## Changes in SUMO2/3-associated chromatin proteins of human BLaER1 cells at 6 h versus before induction of transdifferentiation

BLaER1 human B-leukemia cells express CEBPA fused to the estrogen receptor hormone-binding domain. Beta-estradiol, given with IL-3 and CSF-1, activates the fusion and starts conversion of the cells into macrophage-like cells. SUMO2/3-associated chromatin proteins were captured by crosslinked chromatin immunoprecipitation (RIME) before induction and 6 h after it, and the two time points were compared.

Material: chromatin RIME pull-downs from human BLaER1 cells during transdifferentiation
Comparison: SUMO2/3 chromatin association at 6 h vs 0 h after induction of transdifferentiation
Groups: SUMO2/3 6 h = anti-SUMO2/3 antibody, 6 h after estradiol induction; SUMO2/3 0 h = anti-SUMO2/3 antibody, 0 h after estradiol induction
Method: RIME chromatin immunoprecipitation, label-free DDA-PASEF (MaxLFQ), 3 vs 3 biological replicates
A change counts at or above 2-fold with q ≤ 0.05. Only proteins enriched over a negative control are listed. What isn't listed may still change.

Of 1340 proteins tested, 8 were higher and none lower in “SUMO2/3 6 h” than in “SUMO2/3 0 h”.

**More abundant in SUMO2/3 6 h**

| Gene | Protein | Factor | q |
| --- | --- | --- | --- |
| CEBPA | CCAAT/enhancer-binding protein alpha | 23x | 0.0002 |
| NCOA2 | Nuclear receptor coactivator 2 | 3.5x | 2e-05 |
| NCOA3 | Nuclear receptor coactivator 3 | 3.1x | 0.0002 |
| NRIP1 | Nuclear receptor-interacting protein 1 | 2.9x | 0.0002 |
| CBX4 | E3 SUMO-protein ligase CBX4 | 2.7x | 0.0005 |

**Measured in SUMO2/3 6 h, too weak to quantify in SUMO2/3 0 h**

| Symbol | Description | Replicates detected |
| --- | --- | --- |
| CASP10 | Caspase-10 | 3/3 |
| TRIR | Telomerase RNA component interacting RNase | 3/3 |
| SMAD1 | Mothers against decapentaplegic homolog 1 | 3/3 |

CEBPA shows by far the largest gain, consistent with the estradiol-activated CEBPA-ER fusion engaging chromatin. The nuclear receptor coregulators NCOA2, NCOA3 and NRIP1 also rise, and some of their recruitment may reflect the estrogen receptor domain of the fusion rather than CEBPA itself. The SUMO E3 ligase CBX4 increases as well.